## Myelin basic protein (mbpb) in Danio rerio

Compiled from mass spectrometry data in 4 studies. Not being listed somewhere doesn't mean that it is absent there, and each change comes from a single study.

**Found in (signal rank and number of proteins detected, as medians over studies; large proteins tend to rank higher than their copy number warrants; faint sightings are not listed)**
medulla oblongata — rank 31 of 580 (1 study)
telencephalon — rank 89 of 130 (1 study)

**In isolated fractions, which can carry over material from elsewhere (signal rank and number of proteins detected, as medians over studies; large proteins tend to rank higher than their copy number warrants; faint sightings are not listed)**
brain, myelin — rank 21 of 480 (1 study)
skeletal muscle, mitochondria — rank 110 of 1100 (1 study)